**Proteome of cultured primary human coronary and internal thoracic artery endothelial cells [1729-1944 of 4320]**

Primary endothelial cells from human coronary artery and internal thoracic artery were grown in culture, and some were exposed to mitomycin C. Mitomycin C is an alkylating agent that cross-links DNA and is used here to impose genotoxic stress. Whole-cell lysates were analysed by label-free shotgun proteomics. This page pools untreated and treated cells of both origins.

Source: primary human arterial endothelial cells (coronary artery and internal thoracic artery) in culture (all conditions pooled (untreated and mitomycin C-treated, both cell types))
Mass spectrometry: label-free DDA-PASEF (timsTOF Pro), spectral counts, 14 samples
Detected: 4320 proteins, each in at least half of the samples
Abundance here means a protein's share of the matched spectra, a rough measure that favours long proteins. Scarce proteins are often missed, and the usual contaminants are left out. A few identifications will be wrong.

| rank | gene name | description | share (ppm) | detected in |
| --- | --- | --- | --- | --- |
| 1729 | CIAO1 | Probable cytosolic iron-sulfur protein assembly protein CIAO1 | 160 | 14/14 |
| 1730 | TBL3 | Transducin beta-like protein 3 | 160 | 14/14 |
| 1731 | UBE2O | (E3-independent) E2 ubiquitin-conjugating enzyme | 160 | 13/14 |
| 1732 | CFL2 | Cofilin-2 | 160 | 14/14 |
| 1733 | TMED7 | Transmembrane emp24 domain-containing protein 7 | 160 | 14/14 |
| 1734 | SDF4 | 45 kDa calcium-binding protein | 160 | 13/14 |
| 1735 | IDH3B | Isocitrate dehydrogenase [NAD] subunit beta, mitochondrial | 160 | 13/14 |
| 1736 | NRAS | GTPase NRas | 160 | 14/14 |
| 1737 | SPECC1L | Cytospin-A | 160 | 12/14 |
| 1738 | SNRPE | Small nuclear ribonucleoprotein E | 160 | 14/14 |
| 1739 | SRC | Proto-oncogene tyrosine-protein kinase Src | 160 | 14/14 |
| 1740 | MRPL28 | Large ribosomal subunit protein bL28m | 160 | 13/14 |
| 1741 | TMEM30A | Cell cycle control protein 50A | 160 | 14/14 |
| 1742 | ITPR2 | Inositol 1,4,5-trisphosphate-gated calcium channel ITPR2 | 160 | 13/14 |
| 1743 | PPP6C | Serine/threonine-protein phosphatase 6 catalytic subunit | 160 | 14/14 |
| 1744 | ABRACL | Costars family protein ABRACL | 160 | 14/14 |
| 1745 | DUSP3 | Dual specificity protein phosphatase 3 | 160 | 14/14 |
| 1746 | ALDH1B1 | Aldehyde dehydrogenase X, mitochondrial | 160 | 14/14 |
| 1747 | DNPEP | Aspartyl aminopeptidase | 160 | 14/14 |
| 1748 | POFUT1 | GDP-fucose protein O-fucosyltransferase 1 | 160 | 14/14 |
| 1749 | CPSF7 | Cleavage and polyadenylation specificity factor subunit 7 | 160 | 14/14 |
| 1750 | RPL38 | Large ribosomal subunit protein eL38 | 160 | 14/14 |
| 1751 | WDR11 | WD repeat-containing protein 11 | 160 | 12/14 |
| 1752 | EXOC8 | Exocyst complex component 8 | 160 | 13/14 |
| 1753 | MCCC2 | Methylcrotonoyl-CoA carboxylase beta chain, mitochondrial | 160 | 13/14 |
| 1754 | PDXDC1 | Pyridoxal-dependent decarboxylase domain-containing protein 1 | 150 | 14/14 |
| 1755 | ATOX1 | Copper transport protein ATOX1 | 150 | 14/14 |
| 1756 | HEBP2 | Heme-binding protein 2 | 150 | 14/14 |
| 1757 | KIF13B | Kinesin-like protein KIF13B | 150 | 13/14 |
| 1758 | USP39 | Ubiquitin carboxyl-terminal hydrolase 39 | 150 | 14/14 |
| 1759 | SH3BGRL3 | SH3 domain-binding glutamic acid-rich-like protein 3 | 150 | 14/14 |
| 1760 | RPP30 | Ribonuclease P protein subunit p30 | 150 | 13/14 |
| 1761 | BCAR1 | Breast cancer anti-estrogen resistance protein 1 | 150 | 14/14 |
| 1762 | CBX3 | Chromobox protein homolog 3 | 150 | 14/14 |
| 1763 | ETHE1 | Persulfide dioxygenase ETHE1, mitochondrial | 150 | 14/14 |
| 1764 | UBE2I | SUMO-conjugating enzyme UBC9 | 150 | 14/14 |
| 1765 | SHANK3 | SH3 and multiple ankyrin repeat domains protein 3 | 150 | 13/14 |
| 1766 | PTGES2 | Prostaglandin E synthase 2 | 150 | 13/14 |
| 1767 | PPP1CB | Serine/threonine-protein phosphatase PP1-beta catalytic subunit | 150 | 14/14 |
| 1768 | ELAC2 | Zinc phosphodiesterase ELAC protein 2 | 150 | 13/14 |
| 1769 | MRPL13 | Large ribosomal subunit protein uL13m | 150 | 14/14 |
| 1770 | EDF1 | Endothelial differentiation-related factor 1 | 150 | 14/14 |
| 1771 | DDX18 | ATP-dependent RNA helicase DDX18 | 150 | 14/14 |
| 1772 | ADA | Adenosine deaminase | 150 | 14/14 |
| 1773 | TM9SF2 | Transmembrane 9 superfamily member 2 | 150 | 14/14 |
| 1774 | QDPR | Dihydropteridine reductase | 150 | 14/14 |
| 1775 | RCN2 | Reticulocalbin-2 | 150 | 14/14 |
| 1776 | USP10 | Ubiquitin carboxyl-terminal hydrolase 10 | 150 | 14/14 |
| 1777 | MRPS31 | Small ribosomal subunit protein mS31 | 150 | 14/14 |
| 1778 | PRKAA1 | 5'-AMP-activated protein kinase catalytic subunit alpha-1 | 150 | 14/14 |
| 1779 | PGM2L1 | Glucose 1,6-bisphosphate synthase | 150 | 14/14 |
| 1780 | FAHD1 | Oxaloacetate tautomerase FAHD1, mitochondrial | 150 | 14/14 |
| 1781 | EPB41 | Protein 4.1 | 150 | 14/14 |
| 1782 | TUBGCP2 | Gamma-tubulin complex component 2 | 150 | 13/14 |
| 1783 | FIS1 | Mitochondrial fission 1 protein | 150 | 14/14 |
| 1784 | MCU | Calcium uniporter protein, mitochondrial | 150 | 13/14 |
| 1785 | DDX23 | Probable ATP-dependent RNA helicase DDX23 | 150 | 14/14 |
| 1786 | DNASE1L1 | Deoxyribonuclease-1-like 1 | 150 | 14/14 |
| 1787 | NOVA2 | RNA-binding protein Nova-2 | 150 | 14/14 |
| 1788 | FGD4 | FYVE, RhoGEF and PH domain-containing protein 4 | 150 | 13/14 |
| 1789 | SKP1 | S-phase kinase-associated protein 1 | 150 | 14/14 |
| 1790 | UBE3C | Ubiquitin-protein ligase E3C | 150 | 14/14 |
| 1791 | NUP107 | Nuclear pore complex protein Nup107 | 150 | 14/14 |
| 1792 | KIF2A | Kinesin-like protein KIF2A | 150 | 13/14 |
| 1793 | SLIRP | SRA stem-loop-interacting RNA-binding protein, mitochondrial | 150 | 14/14 |
| 1794 | NOL6 | Nucleolar protein 6 | 150 | 14/14 |
| 1795 | MT2A | Metallothionein-2 | 150 | 14/14 |
| 1796 | MAK16 | Protein MAK16 homolog | 150 | 14/14 |
| 1797 | CIRBP | Cold-inducible RNA-binding protein | 150 | 14/14 |
| 1798 | NELFB | Negative elongation factor B | 150 | 13/14 |
| 1799 | PDXK | Pyridoxal kinase | 150 | 14/14 |
| 1800 | ARHGEF28 | Rho guanine nucleotide exchange factor 28 | 150 | 13/14 |
| 1801 | VPS4A | Vacuolar protein sorting-associated protein 4A | 150 | 14/14 |
| 1802 | ERC1 | ELKS/Rab6-interacting/CAST family member 1 | 150 | 13/14 |
| 1803 | PRKRA | Interferon-inducible double-stranded RNA-dependent protein kinase activator A | 150 | 14/14 |
| 1804 | VBP1 | Prefoldin subunit 3 | 150 | 14/14 |
| 1805 | DHX36 | ATP-dependent DNA/RNA helicase DHX36 | 150 | 13/14 |
| 1806 | FDFT1 | Squalene synthase | 150 | 14/14 |
| 1807 | GAA | Lysosomal alpha-glucosidase | 150 | 14/14 |
| 1808 | EIF4E | Eukaryotic translation initiation factor 4E | 150 | 14/14 |
| 1809 | PUM3 | Pumilio homolog 3 | 150 | 13/14 |
| 1810 | SULT1B1 | Sulfotransferase 1B1 | 150 | 14/14 |
| 1811 | LYPLA1 | Acyl-protein thioesterase 1 | 150 | 14/14 |
| 1812 | SMC2 | Structural maintenance of chromosomes protein 2 | 150 | 14/14 |
| 1813 | MTMR6 | Phosphatidylinositol-3,5-bisphosphate 3-phosphatase MTMR6 | 150 | 14/14 |
| 1814 | RHOB | Rho-related GTP-binding protein RhoB | 150 | 14/14 |
| 1815 | ATP5MG | ATP synthase F(0) complex subunit g, mitochondrial | 150 | 14/14 |
| 1816 | ELMO2 | Engulfment and cell motility protein 2 | 150 | 13/14 |
| 1817 | RPS28 | Small ribosomal subunit protein eS28 | 150 | 14/14 |
| 1818 | SNX12 | Sorting nexin-12 | 150 | 14/14 |
| 1819 | PES1 | Pescadillo homolog | 150 | 14/14 |
| 1820 | IVD | Isovaleryl-CoA dehydrogenase, mitochondrial | 150 | 14/14 |
| 1821 | TUBG1 | Tubulin gamma-1 chain | 150 | 14/14 |
| 1822 | CDK4 | Cyclin-dependent kinase 4 | 150 | 13/14 |
| 1823 | OXSR1 | Serine/threonine-protein kinase OSR1 | 150 | 14/14 |
| 1824 | FKBP9 | Peptidyl-prolyl cis-trans isomerase FKBP9 | 150 | 14/14 |
| 1825 | SAP18 | Histone deacetylase complex subunit SAP18 | 150 | 14/14 |
| 1826 | ARFGAP3 | ADP-ribosylation factor GTPase-activating protein 3 | 150 | 14/14 |
| 1827 | RBM3 | RNA-binding protein 3 | 150 | 14/14 |
| 1828 | SRSF7 | Serine/arginine-rich splicing factor 7 | 150 | 14/14 |
| 1829 | HAT1 | Histone acetyltransferase type B catalytic subunit | 150 | 14/14 |
| 1830 | RPL34 | Large ribosomal subunit protein eL34 | 150 | 14/14 |
| 1831 | CHERP | Calcium homeostasis endoplasmic reticulum protein | 150 | 14/14 |
| 1832 | VTA1 | Vacuolar protein sorting-associated protein VTA1 homolog | 150 | 14/14 |
| 1833 | ADD3 | Gamma-adducin | 150 | 12/14 |
| 1834 | ADAM15 | Disintegrin and metalloproteinase domain-containing protein 15 | 150 | 14/14 |
| 1835 | TPM2 | Tropomyosin beta chain | 150 | 14/14 |
| 1836 | AGRN | Agrin | 150 | 13/14 |
| 1837 | PRP4K | Serine/threonine-protein kinase PRP4 homolog | 140 | 13/14 |
| 1838 | TRMT10C | tRNA methyltransferase 10 homolog C | 140 | 14/14 |
| 1839 | RPLP1 | Large ribosomal subunit protein P1 | 140 | 14/14 |
| 1840 | LIMS3 | LIM and senescent cell antigen-like-containing domain protein 3 | 140 | 14/14 |
| 1841 | SRSF6 | Serine/arginine-rich splicing factor 6 | 140 | 14/14 |
| 1842 | ARFIP1 | Arfaptin-1 | 140 | 14/14 |
| 1843 | PTPRK | Receptor-type tyrosine-protein phosphatase kappa | 140 | 14/14 |
| 1844 | GTPBP4 | GTP-binding protein 4 | 140 | 13/14 |
| 1845 | CASP6 | Caspase-6 | 140 | 14/14 |
| 1846 | SLC2A1 | Solute carrier family 2, facilitated glucose transporter member 1 | 140 | 13/14 |
| 1847 | ANKRD17 | Ankyrin repeat domain-containing protein 17 | 140 | 13/14 |
| 1848 | OCIAD1 | OCIA domain-containing protein 1 | 140 | 14/14 |
| 1849 | WDR82 | WD repeat-containing protein 82 | 140 | 14/14 |
| 1850 | TMEM33 | Transmembrane protein 33 | 140 | 14/14 |
| 1851 | VPS11 | Vacuolar protein sorting-associated protein 11 homolog | 140 | 14/14 |
| 1852 | CDK17 | Cyclin-dependent kinase 17 | 140 | 14/14 |
| 1853 | SMARCA4 | SWI/SNF-related matrix-associated actin-dependent regulator of chromatin subfamily A member 4 | 140 | 14/14 |
| 1854 | RPL27A | Large ribosomal subunit protein uL15 | 140 | 14/14 |
| 1855 | SPR | Sepiapterin reductase | 140 | 14/14 |
| 1856 | PPA2 | Inorganic pyrophosphatase 2, mitochondrial | 140 | 14/14 |
| 1857 | SYMPK | Symplekin | 140 | 13/14 |
| 1858 | ABCD3 | ATP-binding cassette sub-family D member 3 | 140 | 14/14 |
| 1859 | IGFBP7 | Insulin-like growth factor-binding protein 7 | 140 | 14/14 |
| 1860 | ATG7 | Ubiquitin-like modifier-activating enzyme ATG7 | 140 | 13/14 |
| 1861 | HECTD1 | E3 ubiquitin-protein ligase HECTD1 | 140 | 13/14 |
| 1862 | LBR | Delta(14)-sterol reductase LBR | 140 | 14/14 |
| 1863 | HLA-A | HLA class I histocompatibility antigen, A alpha chain | 140 | 14/14 |
| 1864 | LACTB | Serine beta-lactamase-like protein LACTB, mitochondrial | 140 | 14/14 |
| 1865 | GTF2F1 | General transcription factor IIF subunit 1 | 140 | 14/14 |
| 1866 | PURB | Transcriptional regulator protein Pur-beta | 140 | 14/14 |
| 1867 | COL4A1 | Collagen alpha-1(IV) chain | 140 | 14/14 |
| 1868 | PPP1R13L | RelA-associated inhibitor | 140 | 13/14 |
| 1869 | CCDC124 | Coiled-coil domain-containing protein 124 | 140 | 14/14 |
| 1870 | NECAP2 | Adaptin ear-binding coat-associated protein 2 | 140 | 14/14 |
| 1871 | NUP62 | Nuclear pore glycoprotein p62 | 140 | 14/14 |
| 1872 | PPP2R1B | Serine/threonine-protein phosphatase 2A 65 kDa regulatory subunit A beta isoform | 140 | 13/14 |
| 1873 | SULF2 | Extracellular sulfatase Sulf-2 | 140 | 14/14 |
| 1874 | GLYR1 | Cytokine-like nuclear factor N-PAC | 140 | 14/14 |
| 1875 | CRKL | Crk-like protein | 140 | 14/14 |
| 1876 | PGAM5 | Serine/threonine-protein phosphatase PGAM5, mitochondrial | 140 | 14/14 |
| 1877 | ARVCF | Splicing regulator ARVCF | 140 | 12/14 |
| 1878 | NIP7 | 60S ribosome subunit biogenesis protein NIP7 homolog | 140 | 13/14 |
| 1879 | CLTA | Clathrin light chain A | 140 | 14/14 |
| 1880 | TRAPPC3 | Trafficking protein particle complex subunit 3 | 140 | 14/14 |
| 1881 | MYDGF | Myeloid-derived growth factor | 140 | 14/14 |
| 1882 | TMED2 | Transmembrane emp24 domain-containing protein 2 | 140 | 14/14 |
| 1883 | BOLA2 | BolA-like protein 2 | 140 | 14/14 |
| 1884 | ABHD10 | Palmitoyl-protein thioesterase ABHD10, mitochondrial | 140 | 14/14 |
| 1885 | MRPL11 | Large ribosomal subunit protein uL11m | 140 | 14/14 |
| 1886 | CCDC25 | Coiled-coil domain-containing protein 25 | 140 | 13/14 |
| 1887 | RPA2 | Replication protein A 32 kDa subunit | 140 | 14/14 |
| 1888 | RMDN1 | Regulator of microtubule dynamics protein 1 | 140 | 14/14 |
| 1889 | ALG2 | Alpha-1,3/1,6-mannosyltransferase ALG2 | 140 | 13/14 |
| 1890 | ARL1 | ADP-ribosylation factor-like protein 1 | 140 | 14/14 |
| 1891 | RNPS1 | RNA-binding protein with serine-rich domain 1 | 140 | 14/14 |
| 1892 | RABEP2 | Rab GTPase-binding effector protein 2 | 140 | 14/14 |
| 1893 | MAVS | Mitochondrial antiviral-signaling protein | 140 | 14/14 |
| 1894 | WASF2 | Actin-binding protein WASF2 | 140 | 14/14 |
| 1895 | PYCR2 | Pyrroline-5-carboxylate reductase 2 | 140 | 14/14 |
| 1896 | CTTNBP2NL | CTTNBP2 N-terminal-like protein | 140 | 14/14 |
| 1897 | MLEC | Malectin | 140 | 14/14 |
| 1898 | NUP35 | Nucleoporin NUP35 | 140 | 14/14 |
| 1899 | ENAH | Protein enabled homolog | 140 | 14/14 |
| 1900 | WDR5 | WD repeat-containing protein 5 | 140 | 14/14 |
| 1901 | ZMPSTE24 | CAAX prenyl protease 1 homolog | 140 | 14/14 |
| 1902 | UBE2Z | Ubiquitin-conjugating enzyme E2 Z | 140 | 14/14 |
| 1903 | GMDS | GDP-mannose 4,6 dehydratase | 140 | 14/14 |
| 1904 | HEXA | Beta-hexosaminidase subunit alpha | 140 | 14/14 |
| 1905 | GLCE | D-glucuronyl C5-epimerase | 140 | 14/14 |
| 1906 | PHPT1 | 14 kDa phosphohistidine phosphatase | 140 | 14/14 |
| 1907 | TBCE | Tubulin-specific chaperone E | 140 | 13/14 |
| 1908 | PRRC1 | Protein PRRC1 | 140 | 14/14 |
| 1909 | FTSJ3 | pre-rRNA 2'-O-ribose RNA methyltransferase FTSJ3 | 140 | 14/14 |
| 1910 | POLDIP3 | Polymerase delta-interacting protein 3 | 140 | 14/14 |
| 1911 | NAXE | NAD(P)H-hydrate epimerase | 140 | 14/14 |
| 1912 | TIA1 | Cytotoxic granule associated RNA binding protein TIA1 | 140 | 14/14 |
| 1913 | RFTN1 | Raftlin | 140 | 14/14 |
| 1914 | SEC63 | Translocation protein SEC63 homolog | 140 | 14/14 |
| 1915 | PALMD | Palmdelphin | 140 | 14/14 |
| 1916 | WDR77 | Methylosome protein WDR77 | 140 | 14/14 |
| 1917 | NOLC1 | Nucleolar and coiled-body phosphoprotein 1 | 140 | 14/14 |
| 1918 | CYRIA | CYFIP-related Rac1 interactor A | 140 | 14/14 |
| 1919 | FAM114A2 | Protein FAM114A2 | 140 | 14/14 |
| 1920 | ATP6V1G1 | V-type proton ATPase subunit G 1 | 140 | 14/14 |
| 1921 | SURF4 | Surfeit locus protein 4 | 140 | 14/14 |
| 1922 | TRIM21 | E3 ubiquitin-protein ligase TRIM21 | 130 | 14/14 |
| 1923 | HPCAL1 | Hippocalcin-like protein 1 | 130 | 14/14 |
| 1924 | RBM10 | RNA-binding protein 10 | 130 | 14/14 |
| 1925 | ERLIN2 | Erlin-2 | 130 | 14/14 |
| 1926 | BCR | Breakpoint cluster region protein | 130 | 14/14 |
| 1927 | UQCRFS1 | Cytochrome b-c1 complex subunit Rieske, mitochondrial | 130 | 14/14 |
| 1928 | TIMM50 | Mitochondrial import inner membrane translocase subunit TIM50 | 130 | 14/14 |
| 1929 | NUP85 | Nuclear pore complex protein Nup85 | 130 | 14/14 |
| 1930 | TIAL1 | Nucleolysin TIAR | 130 | 14/14 |
| 1931 | GBP1 | Guanylate-binding protein 1 | 130 | 14/14 |
| 1932 | PDS5B | Sister chromatid cohesion protein PDS5 homolog B | 130 | 13/14 |
| 1933 | SLC1A5 | Neutral amino acid transporter B(0) | 130 | 14/14 |
| 1934 | METAP2 | Methionine aminopeptidase 2 | 130 | 14/14 |
| 1935 | POLR2A | DNA-directed RNA polymerase II subunit RPB1 | 130 | 12/14 |
| 1936 | BAX | Apoptosis regulator BAX | 130 | 14/14 |
| 1937 | IMPA1 | Inositol monophosphatase 1 | 130 | 14/14 |
| 1938 | FABP4 | Fatty acid-binding protein, adipocyte | 130 | 13/14 |
| 1939 | RPS24 | Small ribosomal subunit protein eS24 | 130 | 14/14 |
| 1940 | LSM2 | U6 snRNA-associated Sm-like protein LSm2 | 130 | 14/14 |
| 1941 | LRRFIP2 | Leucine-rich repeat flightless-interacting protein 2 | 130 | 14/14 |
| 1942 | ARPC5 | Actin-related protein 2/3 complex subunit 5 | 130 | 14/14 |
| 1943 | MESD | LRP chaperone MESD | 130 | 14/14 |
| 1944 | CSTF2 | Cleavage stimulation factor subunit 2 | 130 | 14/14 |